Putative tyrosine-protein kinase in cps region (BT_0614), Bacteroides thetaiotaomicron

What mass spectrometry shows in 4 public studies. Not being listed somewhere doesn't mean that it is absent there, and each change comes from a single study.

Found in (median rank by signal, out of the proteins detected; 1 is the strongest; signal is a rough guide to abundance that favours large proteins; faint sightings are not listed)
cultured cells [#1200 of 2000 (3 studies, 940 to 1400)]
cultured cells (Bacteroides thetaiotaomicron with Agathobacter rectalis) [#1300 of 2000 (1 study)]

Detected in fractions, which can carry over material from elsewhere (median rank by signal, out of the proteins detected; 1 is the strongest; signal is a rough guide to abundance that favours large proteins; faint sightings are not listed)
cultured cells, membranes [#280 of 3200 (1 study)]

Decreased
bamH deletion vs wild type — total membrane fraction of Bacteroides thetaiotaomicron VPI-5482 cultured anaerobically in rich medium — 2.6x (n=3)